Microspherule protein 1 (MCRS1) in Homo sapiens

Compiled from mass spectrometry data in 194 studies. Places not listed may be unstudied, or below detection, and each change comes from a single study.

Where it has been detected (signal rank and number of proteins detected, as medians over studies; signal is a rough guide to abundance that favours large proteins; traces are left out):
  HepG2 cells	#1900 of 5900 (6 studies, 770 to 6200)
  D283 Med cells	#2600 of 9600 (1 study)
  skeletal muscle fibers	#1600 of 3200 (1 study)
  iPSC-derived cardiac cells	#2500 of 6800 (1 study)
  SW620 cells	#2600 of 6800 (1 study)
  cancer cell lines	#2900 of 7300 (1 study)
  LM2 cells	#2900 of 7400 (1 study)
  KM12SM cells	#2800 of 6700 (1 study)
  KM12C cells	#2900 of 6800 (1 study)
  MEL202 R625G-DEG cells	#3300 of 7900 (1 study)
  keratinocytes	#2600 of 4200 (1 study)
  PEO1 cells	#3200 of 6300 (1 study)
  TIG-3 cells	#3300 of 6700 (1 study)
  neutrophils	#3100 of 5000 (1 study)
  SEM cells	#3900 of 8100 (1 study)
  CD4+ T cells	#3800 of 7700 (1 study)
  AML cells	#3300 of 5800 (2 studies, 3000 to 3600)
  giant cell tumor of bone cells	#3700 of 7000 (1 study)
  Ramos cells	#3600 of 6800 (1 study)
  embryonic stem cells	#3800 of 7200 (5 studies, 3400 to 4800)
  NALM-6 cells	#4000 of 8100 (1 study)
  MOLT-4 cells	#3300 of 5600 (2 studies, 3200 to 3500)
  PC-3 cells	#4300 of 9000 (1 study)
  iPSC-derived retinal pigment epithelium	#4000 of 7600 (1 study)
  cultured breast cell line	#3800 of 6900 (1 study)
  Flp-In T-REx 293 cells	#4200 of 8300 (1 study)
  HaCaT cells	#3500 of 5800 (1 study)
  heart left ventricle	#3400 of 5500 (1 study)
  HFFF-TERT fibroblasts (Homo sapiens with Human betaherpesvirus 5)	#4100 of 7800 (1 study)
  T-ALL cells	#4000 of 7500 (1 study)
  BE(2)-C cells	#4100 of 7400 (1 study)
  OV231 cells	#4000 of 7200 (1 study)
  HaCaT cells (Homo sapiens with Human alphaherpesvirus 1)	#3600 of 5800 (1 study)
  SW480 cells	#4200 of 7700 (4 studies, 3000 to 5300)
  prostate cancer cells	#3700 of 5800 (2 studies, 1200 to 6200)
  THP-1 cells	#3500 of 5100 (2 studies, 2500 to 4400)
  KBM-7 cells	#4200 of 7500 (1 study)
  MCF7 and T47D cells	#4200 of 7400 (1 study)
  HFFF-TERT fibroblasts (Homo sapiens with human cytomegalovirus)	#4200 of 7300 (1 study)
  iPSC-derived cardiomyocytes	#4600 of 8600 (2 studies, 3400 to 5800)
  synovial fibroblasts	#3800 of 6000 (1 study)
  osteosarcoma cells	#4200 of 7100 (1 study)
  neural stem cells	#4500 of 8400 (2 studies, 4500 to 4600)
  Jurkat cells	#4300 of 7500 (7 studies, 2800 to 5300)
  cultured cancer cells	#4600 of 8300 (1 study)
  MAST109 cells	#4700 of 8700 (1 study)
  Huh7 cells (Homo sapiens with MERS coronavirus)	#4200 of 6900 (1 study)
  MM.1S cells	#4600 of 8300 (1 study)
  Caco-2 cells	#4300 of 7100 (2 studies, 3500 to 5100)
  KYSE-270 cells	#4600 of 8300 (1 study)
  CD34+ hematopoietic stem/progenitor cells	#4300 of 7000 (1 study)
  HEK293T cells	#4500 of 7700 (6 studies, 2400 to 6100)
  DAOY cells	#4300 of 7000 (1 study)
  HT-1080 cells	#4800 of 8500 (2 studies, 4600 to 5000)
  lymphoma cell lines	#4900 of 9100 (1 study)
  mesenchymal stem cells	#4400 of 7200 (2 studies, 4000 to 4700)
  induced pluripotent stem cells	#4600 of 7900 (8 studies, middle half 4000 to 5100)
  BT-20 cells	#4700 of 8100 (1 study)
  1BR3-hTERT cells	#4500 of 7400 (1 study)
  22Rv1 cells	#4500 of 7300 (1 study)
  HL-60 cells	#4000 of 5900 (1 study)
  SUM159PT cells	#4300 of 6800 (2 studies, 3900 to 4700)
  SK-MEL-28 cells	#5500 of 11000 (1 study)
  colon cancer cells	#4100 of 6100 (1 study)
  U937 cells	#4500 of 7300 (1 study)
  OVCAR-3 cells	#4900 of 8700 (2 studies, 3700 to 6200)
  MCF-7 cells	#4600 of 7600 (10 studies, middle half 4100 to 4800)
  SH-SY5Y cells	#5200 of 9400 (5 studies, 4200 to 5600)
  K562 cells	#4700 of 7800 (4 studies, 2500 to 5200)
  LNCaP cells	#4300 of 6300 (1 study)
  KM12 cells	#4400 of 6700 (1 study)
  Ewing sarcoma cells	#4600 of 7300 (1 study)
  K029A cells	#4400 of 6600 (1 study)
  NCI-H1568 cells	#4600 of 7200 (1 study)
  KCNR cells	#5100 of 8700 (1 study)
  HAP1 cells	#4700 of 7600 (5 studies, 4200 to 5900)
  MDA-MB-468 cells	#5100 of 8800 (2 studies, 4200 to 5900)
  MV4-11 cells	#5000 of 8400 (2 studies, 4600 to 5400)
  TEX cells	#4500 of 6800 (1 study)
  bone marrow mesenchymal stem cells	#4600 of 7100 (1 study)
  peripheral blood mononuclear cells	#4400 of 6300 (1 study)
  1321N1 cells	#5700 of 11000 (1 study)
  MDA-MB-231 cells	#5400 of 9400 (3 studies, 4900 to 6100)
  gastric cancer cell lines	#4800 of 7500 (1 study)
  fibroblasts (Homo sapiens with Murine respirovirus)	#4700 of 7300 (1 study)
  fibroblasts	#4800 of 7500 (2 studies, 4700 to 4800)
  Flp-In 293 cells	#4900 of 7700 (1 study)
  A375 cells	#5100 of 8500 (2 studies, 4900 to 5400)
  HCT116 cells	#4800 of 7500 (8 studies, middle half 3800 to 5000)
  HEK293 cells	#5100 of 8200 (11 studies, middle half 4900 to 5500)
  glioblastoma cells	#4800 of 7200 (1 study)
  A549 cells (Homo sapiens with Influenza A virus)	#5400 of 8800 (2 studies, 4500 to 6200)
  SK-N-BE(2) cells	#5000 of 7600 (1 study)
  U2OS cells	#4900 of 7400 (3 studies, 4700 to 6500)
  OV81.2 cells	#4900 of 7200 (1 study)
  embryoid bodies	#4900 of 7200 (1 study)
  SNU-C5 cells (Homo sapiens with Escherichia coli)	#5500 of 9100 (1 study)
  NCI-H929 cells	#5300 of 8500 (1 study)
  SNU-C5 cells	#5200 of 8000 (1 study)
  A549 cells	#5300 of 8200 (5 studies, 3300 to 6600)
  NCI-H660 cells	#5700 of 9500 (1 study)
  Calu-3 cells	#5000 of 7400 (1 study)
  Mast97 cells	#5500 of 8700 (1 study)
  Huh7 cells	#5800 of 9800 (3 studies, 4100 to 6400)
  HT-29 cells	#5100 of 7500 (1 study)
  renal proximal tubular epithelial cells (Homo sapiens with BK polyomavirus)	#5100 of 7500 (1 study)
  SU.86.86 cells	#5300 of 7900 (1 study)
  iPSC-derived neuronal cells	#5200 of 7600 (1 study)
  JJN-3 cells	#5500 of 8400 (1 study)
  LS1034 cells	#5300 of 7900 (1 study)
  LP-1 cells	#5400 of 8100 (1 study)
  Caco-2 cells (Homo sapiens with Severe acute respiratory syndrome coronavirus 2)	#5100 of 7400 (1 study)
  foreskin fibroblasts	#5700 of 9000 (1 study)
  LS180 cells	#6300 of 11000 (1 study)
  SK-MEL-147 cells	#5400 of 8000 (1 study)
  trophectoderm-like cells	#5700 of 8600 (1 study)
  LPS141 cells	#5600 of 8200 (1 study)
  medulloblastoma	#5600 of 8200 (1 study)
  T-REx-293 cells	#5900 of 8900 (1 study)
  medulloblastoma tumor	#5700 of 8300 (1 study)
  COR-L24 cells	#5800 of 8500 (1 study)
  DLD-1 cells	#6300 of 9300 (2 studies, 5900 to 6600)
  PSN1 cells	#6100 of 8900 (1 study)
  kidney tubular epithelial cells	#6300 of 9200 (1 study)
  Merkel cell carcinoma xenograft tumor (Homo sapiens with Mus musculus)	#6900 of 11000 (1 study)

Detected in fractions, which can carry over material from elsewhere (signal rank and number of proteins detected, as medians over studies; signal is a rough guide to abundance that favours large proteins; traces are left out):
  T47D cells, mitochondria	#530 of 2100 (1 study)
  HEK293 cells, chromatin	#1300 of 4500 (1 study)

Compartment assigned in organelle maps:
  nucleus	NCI-H1568 cells, NCI-H2009 cells, NCI-H727 cells, Flp-In 293 cells, HEK293 cells, iNeurons

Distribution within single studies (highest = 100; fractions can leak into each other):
  fractions of neural stem cells: nucleus 100, whole 33, cytosol 20

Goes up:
  chronic heat stress 39 °C for 1 day vs 37 °C, wild type — human HEK293T cells — 1.7× (n=3)
  MG132 (from 2 h after infection) vs no MG132, in vaccinia virus infection at 12 h — human HFFF-TERT fibroblasts — 1.6× (n=3)
  8 uM Bortezomib (4 h) vs untreated, senescent cells — human IMR90 lung fibroblasts — 1.6× (n=4)
  iPSC 201B7 vs parental dermal fibroblasts — human induced pluripotent stem cells 201B7 vs human dermal fibroblasts HDF1388 in culture — 4.1× (n=3)
  large cell neuroendocrine carcinoma vs adenocarcinoma — early-stage non-small cell lung cancer tumours — 1.4× (n=10)
  long-term estrogen-deprived (LTED) cells in their own estrogen-free medium vs parental cells in normal medium — human MCF7 breast cancer cells — 2.3× (n=3)
  doxycycline-induced EWSR1-FLI1 knockdown vs untreated — human MHH-ES-1 Ewing sarcoma cells with doxycycline-inducible EWSR1-FLI1 shRNA — 1.7× (n=3)
  doxycycline-induced EWSR1-FLI1 knockdown vs untreated — human RD-ES Ewing sarcoma cells with doxycycline-inducible EWSR1-FLI1 shRNA — 1.7× (n=3)
  CTCF degradation by IAA (48 h) vs untreated — human SEM B-cell acute lymphoblastic leukemia cells carrying an auxin-inducible degron on CTCF — 1.9× (n=3)
  500 nM decitabine vs untreated — human SKOV3-IP1 ovarian cancer cells — 1.8× (n=3)
  reconditioning with whole blood vs decellularized — tissue-engineered human veins — 1.7× (n=15)

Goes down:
  EBV infection (4 days) vs uninfected — primary B cells isolated from human peripheral blood and cultured — 1.4× (n=3)
  EBV infection (7 days) vs uninfected — primary B cells isolated from human peripheral blood and cultured — 1.5× (n=3)
  EBV infection (14 days) vs uninfected — primary B cells isolated from human peripheral blood and cultured — 1.6× (n=3)
  cortical organoids (IDMA medium) vs undifferentiated iPSCs — 10-week cortical organoids differentiated from human induced pluripotent stem cells vs human induced pluripotent stem cells (UCLiOO017-A-1 line) — quantified only in iPSC (n=3)
  Toxoplasma gondii infection vs uninfected — cultured human cells — quantified only in uninfected (n=6)
  5 µM FRB44 vs untreated — patient-derived GNS166 glioma stem cells cultured as adherent neural stem cell cultures — 1.8× (n=4)
  5 µM FRB56 vs untreated — patient-derived GNS166 glioma stem cells cultured as adherent neural stem cell cultures — 2.6× (n=4)
  gefitinib-resistant HCC827/GR vs parental HCC827 — human HCC827 lung adenocarcinoma cells — 2× (n=3)
  Inflachromene (5 days) vs untreated — proliferative early-passage human IMR90 lung fibroblasts — 1.8× (n=3)
  day 1 vs day 0 of neuronal differentiation — H9 human embryonic stem cells differentiating into induced neurons by NGN2 induction — 1.3× (n=2)
  day 2 vs day 0 of neuronal differentiation — H9 human embryonic stem cells differentiating into induced neurons by NGN2 induction — 1.8× (n=2)
  day 4 vs day 0 of neuronal differentiation — H9 human embryonic stem cells differentiating into induced neurons by NGN2 induction — 1.9× (n=2)
  day 6 vs day 0 of neuronal differentiation — H9 human embryonic stem cells differentiating into induced neurons by NGN2 induction — 1.7× (n=2); this study has 3 more such comparisons
  day 7 of neuronal induction vs undifferentiated iPSCs — human iPSC-derived cells carrying doxycycline-inducible NGN2, cultured feeder-free — 1.8× (n=3)
  iPSC-derived endothelial cells (day 21) vs undifferentiated iPSCs — human iPSC-derived endothelial cells vs human induced pluripotent stem cells — 12× (n=3)
  day 17 of differentiation vs day 0 — human induced pluripotent stem cells differentiated into keratinocytes in culture — 2.2× (n=5)
  heat shock (0 h recovery) vs mock shock — NP-40-soluble proteins of human K562 cells — 1.7× (n=3)
  heat shock (1 h recovery) vs mock shock — NP-40-soluble proteins of human K562 cells — 1.8× (n=3)
  heat shock (2 h recovery) vs mock shock — NP-40-soluble proteins of human K562 cells — 1.4× (n=3)
  10 nM R1881 vs ethanol vehicle — human LNCaP cells grown in charcoal-stripped serum medium — 1.7× (n=3)
  palbociclib (7 days) vs DMSO, in serum-containing medium — human MDA-MB-231 breast cancer cells — 1.4× (n=2)
  palbociclib (7 days) vs DMSO, serum-free medium for the last 24 h — human MDA-MB-231 breast cancer cells — 1.3× (n=3)
  RMC-7977 (168 h) vs DMSO — human PANC-1 pancreatic cancer cells — 2× (n=3)
  day 8 vs day 0 of neuronal induction, 2D culture — human ReNcell neural stem cells differentiated into neurons — 1.4× (n=2)
  day 18 vs day 0 of neuronal induction, 2D culture — human ReNcell neural stem cells differentiated into neurons — 1.5× (n=2)
  differentiation for 10 days vs undifferentiated, wild type — human SH-SY5Y neuroblastoma cells — 2× (n=3)

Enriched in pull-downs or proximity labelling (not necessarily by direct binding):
  anti-FLAG (FLAG-TCF7L1) pull-down vs IgG control — chromatin immunoprecipitates from doxycycline-induced human H9-TCF7L1 embryonic stem cells — quantified only in FLAG-TCF7L1 (n=3)
  base-edited endogenous p53-BirA* fusion vs uncut T2A-BirA* cells (no guide RNA) — streptavidin pull-downs from human HCT116 cells — quantified only in p53-BirA* fusion (n=3)
  P44L HA-N-MYC pull-down vs control pull-down — anti-HA pull-downs from human HEK293 cells — quantified only in P44L N-MYC (n=2)
  MOF 3KR pull-down vs empty vector — anti-HA pull-downs from human HEK293F cells transfected with MOF constructs — quantified only in MOF 3KR (n=3)
  ARNTL pull-down vs IgG, cells in FBS — RIME pull-downs from human LNCaP prostate cancer cells — quantified only in ARNTL FBS (n=4)
  ARNTL pull-down vs IgG, cells treated with enzalutamide for 48 h — RIME pull-downs from human LNCaP prostate cancer cells — quantified only in ARNTL enzalutamide (n=4)
  FLAG-KANSL2 pull-down vs parental cells without tag — anti-FLAG pull-downs from human THP1 cells — 400× (n=4)
  FLAG-KANSL3 pull-down vs parental cells without tag — anti-FLAG pull-downs from human THP1 cells — 69× (n=4)
  FLAG-KAT8 pull-down vs parental cells without tag — anti-FLAG pull-downs from human THP1 cells — 52× (n=4)

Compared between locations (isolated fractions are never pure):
  nucleus vs cytosol, resting cells — Homo sapiens CD4+ T cells — 7.9× higher (n=3)
  foreskin fibroblasts vs H9 embryonic stem cells — Homo sapiens — 1.4× lower (n=3)
  foreskin fibroblasts vs HS980 embryonic stem cells — Homo sapiens — 1.3× lower (n=3)
  nuclear fraction vs cytoplasmic fraction — Homo sapiens HEK293F cells — quantified only in nucleus input (n=4)
  HUVECs vs iPSCs — Homo sapiens — 13× lower (n=3)
  nucleus vs whole cell input — human neural stem cells — 2.5× higher (n=4)
  nucleus vs cytosol — human neural stem cells — 4.1× higher (n=4)

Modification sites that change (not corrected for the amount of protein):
  K123 acetylation (Q96EZ8): HDAC3 knockout with catalytically inactive HDAC3 vs wild type — human HAP1 cells — 1.4× higher (n=3)
  K123 acetylation (Q96EZ8): KANSL2 knockout vs wild type — human JJN3 multiple myeloma cells — 4.3× lower (n=4)
  K130 acetylation (Q96EZ8): KANSL2 knockout vs wild type — human JJN3 multiple myeloma cells — 3× lower (n=4)
  K32 acetylation (Q96EZ8): KANSL2 overexpression vs empty-vector control — human NCI-H929 multiple myeloma cells — 2.4× lower (n=4)
  K68 acetylation (Q96EZ8): MS-275 (3 µM, 24 h) vs untreated — human HAP1 cells — 1.4× lower (n=3)
  K68 acetylation (Q96EZ8): KANSL2 knockout vs wild type — human JJN3 multiple myeloma cells — 2.1× lower (n=4)
  K74 acetylation (Q96EZ8): KANSL2 knockout vs wild type — human JJN3 multiple myeloma cells — 3.2× lower (n=4)
  K94 acetylation (Q96EZ8): KANSL2 overexpression vs empty-vector control — human NCI-H929 multiple myeloma cells — 2.3× lower (n=4)
  S108 phosphorylation (Q96EZ8): 10% serum (10 min) vs untreated — human cardiac myocytes (HCM) in culture — 2.5× higher (n=4)
  S108 phosphorylation (Q96EZ8): 10% serum (10 min) vs untreated — human ML-1 cells — 3.9× higher (n=4)
  S108 phosphorylation (Q96EZ8): USP7 inhibitor (4 h) vs untreated — human retinal pigment epithelial cells — 1.5× higher (n=2)
  S108 phosphorylation (Q96EZ8): okadaic acid vs untreated — human retinal pigment epithelial cells — 1.4× higher (n=3)
  S108 phosphorylation (Q96EZ8): SCF (8 min) vs untreated — human skin-derived mast cells cultured from skin — 2.6× higher (n=3)
  S108 phosphorylation (Q96EZ8): SCF (30 min) vs untreated — human skin-derived mast cells cultured from skin — 1.8× higher (n=3)
  S108 phosphorylation (Q96EZ8): SCF (8 min) vs untreated — human skin-derived mast cells cultured from foreskin tissue — 2.6× higher (n=3)
  S108 phosphorylation (Q96EZ8): SCF (30 min) vs untreated — human skin-derived mast cells cultured from foreskin tissue — 1.8× higher (n=3)
  S22 phosphorylation (Q96EZ8): cisplatin for 24 h vs untreated, V5 control cells — human OVCAR5 ovarian cancer cells — 2× higher (n=4)
  S22 phosphorylation (Q96EZ8): cisplatin for 24 h vs untreated, V5-CT45 cells — human OVCAR5 ovarian cancer cells — 2.4× higher (n=4)
  S22 phosphorylation (Q96EZ8): DYRK1B-SFB overexpression (doxycycline, 36 h) vs DYRK1B control line — human RPE1 epithelial cells — 1.3× lower (n=2)
  S282 phosphorylation (Q96EZ8): osimertinib-resistant AZR3 vs sensitive parental, both treated with 50 nM osimertinib for 1 h — human H1975 lung adenocarcinoma cells — 1.8× higher (n=3)
  S282 phosphorylation (Q96EZ8): vvDD-IL2 vaccinia virus infection vs mock — human PANC-1 pancreatic carcinoma cells — 1.3× lower (n=4)
  S282 phosphorylation (Q96EZ8): okadaic acid vs untreated — human retinal pigment epithelial cells — 1.5× lower (n=3)
  S85 phosphorylation (Q96EZ8): 10% serum (10 min) vs untreated — human DLD-1 cells — 3.2× lower (n=4)
  S85 phosphorylation (Q96EZ8): 10% serum (10 min) vs untreated — human HepG2 cells — 6× lower (n=4)
  S85 phosphorylation (Q96EZ8): DYRK1B-SFB overexpression (doxycycline, 36 h) vs DYRK1B control line — human RPE1 epithelial cells — 1.3× higher (n=2)
  T103 phosphorylation (Q96EZ8): Salmonella infection for 2 h vs 30 min — human HCT116 cells — 1.8× lower (n=3)